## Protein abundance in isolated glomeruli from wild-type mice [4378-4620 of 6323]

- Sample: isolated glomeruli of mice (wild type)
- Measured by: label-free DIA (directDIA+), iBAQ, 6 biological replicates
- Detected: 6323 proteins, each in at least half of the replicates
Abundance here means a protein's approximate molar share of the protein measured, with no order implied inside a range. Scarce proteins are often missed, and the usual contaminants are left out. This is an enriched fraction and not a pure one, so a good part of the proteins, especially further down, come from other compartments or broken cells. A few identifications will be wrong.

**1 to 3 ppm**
symbol	accession	protein	annotated_in
Aar2	Q9D2V5	Protein AAR2 homolog	
Acbd5	Q5XG73	Acyl-CoA-binding domain-containing protein 5	peroxisome
Adam15	O88839	Disintegrin and metalloproteinase domain-containing protein 15	endomembrane system and cell junction
Adhfe1	Q8R0N6	Hydroxyacid-oxoacid transhydrogenase, mitochondrial	mitochondrion
Adpgk	Q8VDL4	ADP-dependent glucokinase	secreted
Akr1b10	G5E895	Aldo-keto reductase family 1, member B10 (aldose reductase)	
Aldh16a1	Q571I9	Aldehyde dehydrogenase family 16 member A1	
Alg2	Q9DBE8	Alpha-1,3/1,6-mannosyltransferase ALG2	endoplasmic reticulum
Angel2	Q8K1C0	Protein angel homolog 2	
Ankrd54	Q91WK7	Ankyrin repeat domain-containing protein 54	nucleus and cytoplasm
Arhgap25	Q8BYW1	Rho GTPase-activating protein 25	
Arhgap45	Q3TBD2	Rho GTPase-activating protein 45	cytoplasm and cell projection
Arhgap6	O54834	Rho GTPase-activating protein 6	cytoplasm
Arhgef6	Q8K4I3	Rho guanine nucleotide exchange factor 6	cell projection and lamellipodium
Atf7	Q8R0S1	Cyclic AMP-dependent transcription factor ATF-7	nucleus and nucleoplasm
Atg5	Q99J83	Autophagy protein 5	cytoplasm and preautophagosomal structure membrane
Atp11c	Q9QZW0	Phospholipid-transporting ATPase 11C	cell membrane and endoplasmic reticulum
Atp6v0d1	P51863	V-type proton ATPase subunit d 1	membrane and lysosome
Atxn3	Q9CVD2	Ataxin-3	nucleus and lysosome
Banp	Q8VBU8	Protein BANP	nucleus and cytoplasm
Bnip1	Q6QD59	Vesicle transport protein SEC20	endoplasmic reticulum and mitochondrion
Bod1l	E9Q6J5	Biorientation of chromosomes in cell division protein 1-like 1	chromosome
Bpgm	P15327	Bisphosphoglycerate mutase	
Bzw1	Q9CQC6	eIF5-mimic protein 2	
Calcoco1	Q8CGU1	Calcium-binding and coiled-coil domain-containing protein 1	cytoplasm and nucleus
Ccdc71	Q8VEG0	Coiled-coil domain-containing protein 71	
Cdadc1	Q8BMD5	Cytidine and dCMP deaminase domain-containing protein 1	cytoplasm and nucleus
Cdc42ep3	Q9CQC5	Cdc42 effector protein 3	endomembrane system and cytoplasm
Cep162	Q6ZQ06	Centrosomal protein of 162 kDa	cytoplasm and cytoskeleton
Chd8	Q09XV5	Chromodomain-helicase-DNA-binding protein 8	nucleus
Chst14	Q80V53	Carbohydrate sulfotransferase 14	Golgi
Cibar1	Q8BP22	CBY1-interacting BAR domain-containing protein 1	cytoplasm and cytoskeleton
Clcn4	Q61418	H(+)/Cl(-) exchange transporter 4	early endosome membrane and late endosome membrane
Cnksr3	Q8BMA3	Connector enhancer of kinase suppressor of ras 3	cytoplasm and apical cell membrane
Cnot10	Q8BH15	CCR4-NOT transcription complex subunit 10	cytoplasm and nucleus
Cnot4	Q8BT14	CCR4-NOT transcription complex subunit 4	cytoplasm and nucleus
Cog5	Q8C0L8	Conserved oligomeric Golgi complex subunit 5	cytoplasm and cytosol
Crim1	Q9JLL0	Cysteine-rich motor neuron 1 protein	membrane
Cryzl2	Q3UNZ8	Quinone oxidoreductase-like protein 2	
Csdc2	Q91YQ3	Cold shock domain-containing protein C2	nucleus and cytoplasm
Cul7	Q8VE73	Cullin-7	cytoplasm and cytoskeleton
Cyb5r4	Q3TDX8	Cytochrome b5 reductase 4	endoplasmic reticulum
Cyp2j5	O54749	Cytochrome P450 2J5	endoplasmic reticulum and microsome membrane
Dennd2b	Q924W7	DENN domain-containing protein 2B	cytoplasm and cell cortex
Dennd5a	Q6PAL8	DENN domain-containing protein 5A	Golgi
Deptor	Q570Y9	DEP domain-containing mTOR-interacting protein	lysosome
Dhx36	Q8VHK9	ATP-dependent DNA/RNA helicase DHX36	nucleus and cytoplasm
Dmac2	Q9D7K5	Distal membrane-arm assembly complex protein 2	mitochondrion
Dnaja4	Q9JMC3	DnaJ homolog subfamily A member 4	membrane
Dnajb6	O54946	DnaJ homolog subfamily B member 6	cytoplasm and perinuclear region
Dph6	Q9CQ28	Diphthine--ammonia ligase	
Efemp1	Q8BPB5	EGF-containing fibulin-like extracellular matrix protein 1	secreted and extracellular space
Ehbp1l1	Q99MS7	EH domain-binding protein 1-like protein 1	endosome and recycling endosome
Emc3	Q99KI3	ER membrane protein complex subunit 3	endoplasmic reticulum
Emid1	Q91VF5	EMI domain-containing protein 1	secreted and extracellular space
Epc1	Q8C9X6	Enhancer of polycomb homolog 1	nucleus and cytoplasm
Epm2aip1	Q8VEH5	EPM2A-interacting protein 1	endoplasmic reticulum
Eri1	Q7TMF2	3'-5' exoribonuclease 1	cytoplasm and nucleus
Erlin1	Q91X78	Erlin-1	endoplasmic reticulum
Exoc5	Q3TPX4	Exocyst complex component 5	cytoplasm and midbody
Fam114a2	Q8VE88	Protein FAM114A2	
Fam20b	Q8VCS3	Glycosaminoglycan xylosylkinase	Golgi
Fbxo30	Q8BJL1	F-box only protein 30	
Foxc2	Q61850	Forkhead box protein C2	nucleus
Foxo1	Q9R1E0	Forkhead box protein O1	cytoplasm and nucleus
Fryl	F8VQ05	FRY like transcription coactivator	
Gab1	Q9QYY0	GRB2-associated-binding protein 1	
Galc	P54818	Galactocerebrosidase	lysosome
Galnt10	Q6P9S7	Polypeptide N-acetylgalactosaminyltransferase 10	Golgi
Gata2	O09100	Endothelial transcription factor GATA-2	nucleus
Gcc1	Q9D4H2	GRIP and coiled-coil domain-containing protein 1	cytoplasm and Golgi
Gfm1	Q8K0D5	Elongation factor G, mitochondrial	mitochondrion
Gfod1	Q3UHD2	Glucose-fructose oxidoreductase domain-containing protein 1	secreted
Gfpt1	P47856	Glutamine--fructose-6-phosphate aminotransferase [isomerizing] 1	
Ggps1	Q9WTN0	Geranylgeranyl pyrophosphate synthase	cytoplasm and perinuclear region
Gipc1	Q9Z0G0	PDZ domain-containing protein GIPC1	cytoplasm and membrane
Glt8d1	Q6NSU3	Glycosyltransferase 8 domain-containing protein 1	membrane
Gpx8	Q9D7B7	Probable glutathione peroxidase 8	membrane
Gtf3c2	Q8BL74	General transcription factor 3C polypeptide 2	nucleus
Gtpbp4	Q99ME9	GTP-binding protein 4	nucleus and nucleolus
H2-D1	P14427	H-2 class I histocompatibility antigen, D-P alpha chain	membrane
Habp4	Q9JKS5	Intracellular hyaluronan-binding protein 4	nucleus and cytoplasm
Hddc2	Q3SXD3	5'-deoxynucleotidase HDDC2	
Heca	Q3V1N5	Hdc homolog, cell cycle regulator	
Hectd1	Q69ZR2	E3 ubiquitin-protein ligase HECTD1	
Hoxa7	P02830	Homeobox protein Hox-A7	nucleus
Hpf1	Q8CFE2	Histone PARylation factor 1	chromosome and nucleus
Iap	P03975	IgE-binding protein	
Iba57	Q8CAK1	Iron-sulfur cluster assembly factor IBA57, mitochondrial	mitochondrion
Igf1r	Q60751	Insulin-like growth factor 1 receptor	cell membrane
Igf2r	Q07113	Cation-independent mannose-6-phosphate receptor	Golgi and endosome membrane
Igkc	P01837	Immunoglobulin kappa constant	
Igkv8-30	A0A140T8M3	Immunoglobulin kappa chain variable 8-30	
Il1rap	Q61730	Interleukin-1 receptor accessory protein	cell membrane and secreted
Inmt	P40936	Indolethylamine N-methyltransferase	cytoplasm
Inpp1	P49442	Inositol polyphosphate 1-phosphatase	
Insr	P15208	Insulin receptor	cell membrane and recycling endosome membrane
Ints14	Q8R3P6	Integrator complex subunit 14	nucleus
Iqsec2	Q5DU25	IQ motif and SEC7 domain-containing protein 2	cytoplasm
Itch	Q8C863	E3 ubiquitin-protein ligase Itchy	cell membrane and cytoplasm
Itfg1	Q99KW9	T-cell immunomodulatory protein	secreted and membrane
Itga9	B8JK39	Integrin alpha-9	membrane
Kdm1a	Q6ZQ88	Lysine-specific histone demethylase 1A	nucleus and chromosome
Kif3a	P28741	Kinesin-like protein KIF3A	cytoplasm and cytoskeleton
Klf2	Q60843	Krueppel-like factor 2	nucleus
Kpna1	Q60960	Importin subunit alpha-5	cytoplasm and nucleus
Lipc	P27656	Hepatic triacylglycerol lipase	secreted
Lipe	P54310	Hormone-sensitive lipase	cell membrane and membrane
Lnx2	Q91XL2	Ligand of Numb protein X 2	
Lpcat1	Q3TFD2	Lysophosphatidylcholine acyltransferase 1	endoplasmic reticulum and Golgi
Ltbp1	Q8CG19	Latent-transforming growth factor beta-binding protein 1	secreted and extracellular space
Ltv1	Q6NSQ7	Protein LTV1 homolog	
Lyz1	P17897	Lysozyme C-1	secreted
Maco1	Q7TQE6	Macoilin	rough endoplasmic reticulum membrane and nucleus
Man1a1	P45700	Mannosyl-oligosaccharide 1,2-alpha-mannosidase IA	Golgi
Maoa	Q64133	Amine oxidase [flavin-containing] A	mitochondrion
Map1a	Q9QYR6	Microtubule-associated protein 1A	cytoplasm and cytoskeleton
Map7	O88735	Ensconsin	cytoplasm and perinuclear region
Mast4	Q811L6	Microtubule-associated serine/threonine-protein kinase 4	cytoplasm
Med17	Q8VCD5	Mediator of RNA polymerase II transcription subunit 17	nucleus
Med30	Q9CQI9	Mediator of RNA polymerase II transcription subunit 30	nucleus
Mios	Q8VE19	GATOR2 complex protein MIOS	lysosome
Mlkl	Q9D2Y4	Mixed lineage kinase domain-like protein	cytoplasm and cell membrane
Mpp2	Q9WV34	MAGUK p55 subfamily member 2	cell projection and dendrite
Mrpl51	Q9CPY1	Large ribosomal subunit protein mL51	mitochondrion
Mrps11	Q9DCA2	Small ribosomal subunit protein uS11m	mitochondrion
Msh2	P43247	DNA mismatch repair protein Msh2	nucleus and chromosome
Mtcl2	E1U8D0	Microtubule cross-linking factor 2	secreted and cytoplasm
Mvb12b	Q6KAU4	Multivesicular body subunit 12B	endosome and late endosome membrane
Naa15	Q80UM3	N-alpha-acetyltransferase 15, NatA auxiliary subunit	cytoplasm and nucleus
Nacc1	Q7TSZ8	Nucleus accumbens-associated protein 1	nucleus and cytoplasm
Nacc2	Q9DCM7	Nucleus accumbens-associated protein 2	nucleus
Naprt	Q8CC86	Nicotinate phosphoribosyltransferase	cytoplasm and cytosol
Ncam1	P13595	Neural cell adhesion molecule 1	cell membrane
Ndufaf4	Q9D1H6	NADH dehydrogenase [ubiquinone] 1 alpha subcomplex assembly factor 4	mitochondrion and membrane
Nelfb	Q8C4Y3	Negative elongation factor B	nucleus
Nfatc1	O88942	Nuclear factor of activated T-cells, cytoplasmic 1	cytoplasm and nucleus
Ngrn	Q99KS2	Neugrin	nucleus and secreted
Nipbl	Q6KCD5	Nipped-B-like protein	nucleus and chromosome
Nme3	Q9WV85	Nucleoside diphosphate kinase 3	mitochondrion and cytoplasm
Nme7	Q9QXL8	Nucleoside diphosphate kinase homolog 7	cytoplasm and cytoskeleton
Nomo1	Q6GQT9	BOS complex subunit NOMO1	endoplasmic reticulum
Nop14	Q8R3N1	Nucleolar protein 14	nucleus and nucleolus
Nr2c2	P49117	Nuclear receptor subfamily 2 group C member 2	nucleus
Nsdhl	Q9R1J0	Sterol-4-alpha-carboxylate 3-dehydrogenase, decarboxylating	endoplasmic reticulum and lipid droplet
Nt5dc1	Q8C5P5	5'-nucleotidase domain-containing protein 1	
Nudt3	Q9JI46	Diphosphoinositol polyphosphate phosphohydrolase 1	cytoplasm and nucleus
Nup155	Q99P88	Nuclear pore complex protein Nup155	nucleus and nuclear pore complex
Ogt	Q8CGY8	UDP-N-acetylglucosamine--peptide N-acetylglucosaminyltransferase 110 kDa subunit	cytoplasm and nucleus
Osbpl11	Q8CI95	Oxysterol-binding protein-related protein 11	late endosome membrane and Golgi
Pcnt	P48725	Pericentrin	cytoplasm and cytoskeleton
Pgam5	Q8BX10	Serine/threonine-protein phosphatase PGAM5, mitochondrial	mitochondrion
Pid1	Q3UBG2	PTB-containing, cubilin and LRP1-interacting protein	cytoplasm
Pisd	Q8BSF4	Phosphatidylserine decarboxylase proenzyme, mitochondrial	mitochondrion and cytoplasm
Pla2g4a	P47713	Cytosolic phospholipase A2	cytoplasm and Golgi
Plce1	Q8K4S1	1-phosphatidylinositol 4,5-bisphosphate phosphodiesterase epsilon-1	cytoplasm and cytosol
Plekha6	Q7TQG1	Pleckstrin homology domain-containing family A member 6	
Plekhf1	Q3TB82	Pleckstrin homology domain-containing family F member 1	nucleus and cytoplasm
Polr2m	Q6P6I6	DNA-directed RNA polymerase II subunit GRINL1A	nucleus
Ppcs	Q8VDG5	Phosphopantothenate--cysteine ligase	
Ppp1r10	Q80W00	Serine/threonine-protein phosphatase 1 regulatory subunit 10	nucleus and chromosome
Ppp6r3	Q922D4	Serine/threonine-protein phosphatase 6 regulatory subunit 3	cytoplasm and nucleus
Pros1	Q08761	Vitamin K-dependent protein S	secreted
Prps2	Q9CS42	Ribose-phosphate pyrophosphokinase 2	
Psd3	Q2PFD7	PH and SEC7 domain-containing protein 3	cell membrane and cell projection
Psmb4	P99026	Proteasome subunit beta type-4	cytoplasm and nucleus
Ptprk	P35822	Receptor-type tyrosine-protein phosphatase kappa	membrane
Pum2	Q80U58	Pumilio homolog 2	cytoplasm and cytoplasmic granule
Pus1	Q9WU56	Pseudouridylate synthase 1 homolog	nucleus and cytoplasm
Pxdc1	Q8JZU6	PX domain-containing protein 1	
Pxdn	Q3UQ28	Peroxidasin homolog	secreted and extracellular space
Q9D7E4	Q9D7E4	UPF0449 protein C19orf25 homolog	
Qsox2	Q3TMX7	Sulfhydryl oxidase 2	membrane
Rab11fip2	G3XA57	Rab11 family-interacting protein 2	cell membrane and recycling endosome membrane
Rab34	Q64008	Ras-related protein Rab-34	cytoplasm and Golgi
Rabl6	Q5U3K5	Rab-like protein 6	nucleus and cytoplasm
Ralgapa1	Q6GYP7	Ral GTPase-activating protein subunit alpha-1	cytoplasm and nucleus
Rapgef1	A0A5F8MPI9	Rap guanine nucleotide exchange factor (GEF) 1	
Rasa1	E9PYG6	RAS p21 protein activator 1	
Rdh10	Q8VCH7	Retinol dehydrogenase 10	microsome membrane and endoplasmic reticulum
Rictor	Q6QI06	Rapamycin-insensitive companion of mTOR	cell membrane and endoplasmic reticulum
Rnf135	Q9CWS1	E3 ubiquitin-protein ligase RNF135	cytoplasm and stress granule
Rpap3	Q9D706	RNA polymerase II-associated protein 3	
Rpusd4	Q9CWX4	Pseudouridylate synthase RPUSD4, mitochondrial	mitochondrion and nucleus
Rxra	P28700	Retinoic acid receptor RXR-alpha	nucleus and cytoplasm
Sap30bp	Q02614	SAP30-binding protein	nucleus
Scaf8	Q6DID3	SR-related and CTD-associated factor 8	nucleus
Sdhd	Q9CXV1	Succinate dehydrogenase [ubiquinone] cytochrome b small subunit, mitochondrial	mitochondrion
Serpinb6b	O08804	NK13	
Setd1a	E9PYH6	Histone-lysine N-methyltransferase SETD1A	nucleus and chromosome
Shoc2	O88520	Leucine-rich repeat protein SHOC-2	cytoplasm and nucleus
Sidt2	Q8CIF6	SID1 transmembrane family member 2	lysosome and cell membrane
Slc27a1	Q60714	Long-chain fatty acid transport protein 1	cell membrane and mitochondrion
Slc30a9	Q5IRJ6	Proton-coupled zinc antiporter SLC30A9, mitochondrial	mitochondrion and nucleus
Slc39a10	Q6P5F6	Zinc transporter ZIP10	cell membrane and apical cell membrane
Slc4a4	O88343	Electrogenic sodium bicarbonate cotransporter 1	basolateral cell membrane and cell membrane
Son	Q9QX47	Protein SON	nucleus
Spats2	Q8K1N4	Spermatogenesis-associated serine-rich protein 2	cytoplasm
Sppl2a	Q9JJF9	Signal peptide peptidase-like 2A	late endosome membrane and lysosome
Srpk2	O54781	SRSF protein kinase 2	cytoplasm and nucleus
Ssbp3	Q9D032	Single-stranded DNA-binding protein 3	nucleus
St6galnac3	Q9WUV2	Alpha-N-acetylgalactosaminide alpha-2,6-sialyltransferase 3	Golgi
Stbd1	Q8C7E7	Starch-binding domain-containing protein 1	preautophagosomal structure membrane and endoplasmic reticulum
Stxbp6	Q8R3T5	Syntaxin-binding protein 6	cytoplasm and membrane
Sumo3	Q9Z172	Small ubiquitin-related modifier 3	cytoplasm and nucleus
Supt3	Q8BVY4	SPT3, SAGA and STAGA complex component	
Syne2	Q6ZWQ0	Nesprin-2	nucleus and sarcoplasmic reticulum membrane
Tbce	Q8CIV8	Tubulin-specific chaperone E	cytoplasm and cytoskeleton
Tbp	P29037	TATA-box-binding protein	nucleus
Tceal3	Q8R0A5	Transcription elongation factor A protein-like 3	nucleus
Ten1	Q9D7K2	CST complex subunit TEN1	nucleus and chromosome
Tgfb2	P27090	Transforming growth factor beta-2 proprotein	secreted and extracellular space
Tigar	Q8BZA9	Fructose-2,6-bisphosphatase TIGAR	cytoplasm and nucleus
Timp3	P39876	Metalloproteinase inhibitor 3	secreted and extracellular space
Tmem214	Q8BM55	Transmembrane protein 214	endoplasmic reticulum
Tmem63a	Q91YT8	Mechanosensitive cation channel TMEM63A	lysosome and early endosome membrane
Tomm40	Q9QYA2	Mitochondrial import receptor subunit TOM40 homolog	mitochondrion
Tpmt	O55060	Thiopurine S-methyltransferase	cytoplasm
Traf7	Q922B6	E3 ubiquitin-protein ligase TRAF7	cytoplasmic vesicle and cytoplasm
Tspan7	Q62283	Tetraspanin-7	membrane
Ubfd1	Q78JW9	Ubiquitin domain-containing protein UBFD1	
Ubn1	Q4G0F8	Ubinuclein-1	nucleus and nucleoplasm
Uckl1	Q91YL3	Uridine-cytidine kinase-like 1	cytoplasm and nucleus
Unc5b	Q8K1S3	Netrin receptor UNC5B	cell membrane and membrane raft
Upf3b	Q3ULL6	UPF3 regulator of nonsense transcripts homolog B (yeast)	
Washc5	Q8C2E7	WASH complex subunit 5	cytoplasm and cytosol
Wbp2	P97765	WW domain-binding protein 2	cytoplasm and nucleus
Wdr46	Q9Z0H1	WD repeat-containing protein 46	nucleus and nucleolus
Wdr77	Q99J09	Methylosome protein WDR77	nucleus and cytoplasm
Wdr89	Q9D0R9	WD repeat-containing protein 89	
Xab2	Q9DCD2	Pre-mRNA-splicing factor SYF1	nucleus
Xirp1	O70373	Xin actin-binding repeat-containing protein 1	cell junction and adherens junction
Xrcc4	Q924T3	DNA repair protein XRCC4	nucleus and chromosome
Zbtb4	Q5F293	Zinc finger and BTB domain-containing protein 4	nucleus and chromosome
Zc3hc1	Q80YV2	Zinc finger C3HC-type protein 1	nucleus
Zcrb1	Q9CZ96	Zinc finger CCHC-type and RNA-binding motif-containing protein 1	nucleus and nucleoplasm
Zfyve1	Q810J8	Zinc finger FYVE domain-containing protein 1	Golgi and endoplasmic reticulum
Zfyve19	Q9DAZ9	Abscission/NoCut checkpoint regulator	cytoplasm and cytoskeleton
Zmynd8	A2A484	Zinc finger, MYND-type containing 8	
Znf48	Q3US17	Zinc finger protein 48	nucleus
Znf629	Q6A085	Zinc finger protein 629	nucleus
Znf668	Q8K2R5	Zinc finger protein 668	nucleus
Zswim8	Q3UHH1	Zinc finger SWIM domain-containing protein 8	cytoplasm and cytosol